**XP_003483483.2 – 2-methoxy-6-polyprenyl-1,4-benzoquinol methylase, mitochondrial, Sus scrofa**

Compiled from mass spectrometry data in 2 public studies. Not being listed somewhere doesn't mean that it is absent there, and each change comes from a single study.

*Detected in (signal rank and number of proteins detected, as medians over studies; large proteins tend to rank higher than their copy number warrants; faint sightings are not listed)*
- skeletal muscle (upper arm) [rank 710 of 1600 (1 study)]
- skeletal muscle (thigh) [rank 750 of 1700 (1 study)]
- skeletal muscle [rank 800 of 1400 (1 study)]
- heart [rank 780 of 1300 (2 studies, 530 to 1000)]

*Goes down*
- skeletal muscle of domestic pigs | DMD exon 52 deletion vs wild type, younger than 1 week | 1.6x (n=4)